Title: Negative-mode phospholipids and sulfatides in entorhinal cortex of aged APOE3/3 targeted-replacement mice

The entorhinal cortex was dissected from 14–15-month-old male mice whose mouse Apoe gene is replaced by the human APOE ε3 allele, which carries the common, lower Alzheimer's risk. Lipids were extracted with MTBE/methanol, normalised to tissue protein, and measured by targeted LC-MS/MS. This run used reverse-phase chromatography in negative ion mode, which covers phosphatidylethanolamines (including plasmalogens), phosphatidylserines, phosphatidylinositols, phosphatidic acids, sulfatides, BMPs and gangliosides.

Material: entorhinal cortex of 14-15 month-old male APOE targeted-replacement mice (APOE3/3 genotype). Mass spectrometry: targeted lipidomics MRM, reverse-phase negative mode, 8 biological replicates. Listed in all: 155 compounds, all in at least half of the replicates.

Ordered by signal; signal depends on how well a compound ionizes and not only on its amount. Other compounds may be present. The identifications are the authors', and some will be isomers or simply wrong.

* PE P-40:6
* PS 40:6
* PE P-38:4
* PE P-38:6
* PI 38:4
* PE P-36:4
* PE P-38:5
* PE 38:4
* PE 34:1
* PE P-40:5
* PE P-40:4
* PE P-36:2
* PE 36:2
* PE P-34:1
* PE 36:1
* PE 40:6
* PE 36:4
* PE P-36:1
* PI 36:4
* PS 40:5
* PI 38:5
* SHexCer 24:1
* PE 38:6
* PE P-38:3
* PS 36:1
* PI 38:3
* PS 40:4
* PA 38:4
* PE 34:0
* PE P-34:0
* PE P-36:3
* PE 38:5
* PS 36:2
* PE 38:3
* SHexCer 24:0
* PE P-42:6
* PS 38:4
* PE P-38:2
* PE 36:3
* PE P-40:3
* PE 40:4
* PE P-32:0
* LPI 16:0
* LPE 18:0
* PE 32:0
* PA 34:1
* PE 34:2
* PE 40:5
* SHexCer 22:0;O
* PE P-42:5
* PE P-34:2
* PS 34:1
* SHexCer 24:1;O
* PA 36:1
* SHexCer 24:0;O
* PI 36:3
* PE 36:0
* PE P-36:0
* PI 40:6
* SHexCer 22:1;O
* PS 38:3
* PE 32:1
* PI 38:6
* SHexCer 22:0
* LPE 20:4
* PS 40:3
* PS 36:0
* PA 38:3
* PE P-32:1
* PI 36:1
* SHexCer 18:0
* PA 32:0
* PI 34:1
* PA 36:2
* LPE 18:1
* PE 38:2
* PA 40:6
* PG 32:0
* PG 34:1
* PI 34:0
* PI 40:5
* LPE 16:0
* LPE P-18:0
* SHexCer 20:0;O
* PE 40:3
* PS 38:2
* PA 34:0
* PI 40:4
* PS 38:1
* SHexCer 18:0;O
* PI 36:2
* PE 38:1
* PS 34:0
* BMP 36:2
* SHexCer 20:0
* GM3 18:0
* LPE P-18:1
* PA 38:1
* PA 36:0
* PA 38:2
* PA 34:2
* LPE P-16:0
* PG 38:4
* PA 32:1
* SHexCer 26:0
* PA 40:5
* PG 36:2
* PE 30:0
* SHexCer 26:1
* PE 42:6
* PS 42:5
* PS 42:4
* SHexCer 18:1
* PE 42:5
* PG 34:0
* BMP 38:4
* SHexCer 26:1;O
* NAPS 36:1
* SHexCer 16:0
* PG 36:1
* SHexCer 26:0;O
* PG 32:1
* BMP 34:1
* BMP 36:1
* GM3 18:1
* PS 32:0
* GM3 20:0
* LPI 18:0
* BMP 36:0
* PS 32:1
* LPI 20:4
* NAPS 40:6
* GM3 24:1
* PG 36:3
* GM3 16:0
* BMP 32:0
* BMP 38:3
* PG 34:2
* BMP 34:0
* GM3 22:0
* BMP 36:3
* PG 36:0
* BMP 38:5
* BMP 34:2
* NAPS 36:0
* BMP 32:1
* GM3 24:0
* NAPS 40:4
* NAPS 36:2
* NAPS 38:2
* NAPS 38:4
* PG 38:5 — detected in 7 of 8
* NAPS 40:5
* PG 38:3
* NAPS 38:3 — detected in 6 of 8

Ethanolamine plasmalogens such as PE P-40:6, PE P-38:4 and PE P-38:6 lead the list, together with PS 40:6 and PI 38:4. This fits the known brain enrichment of polyunsaturated 22:6- and 20:4-containing plasmalogens and phospholipids. Bis(monoacylglycerol)phosphates and GM3 gangliosides give only weak signals, as expected for minor lysosomal and ganglioside species.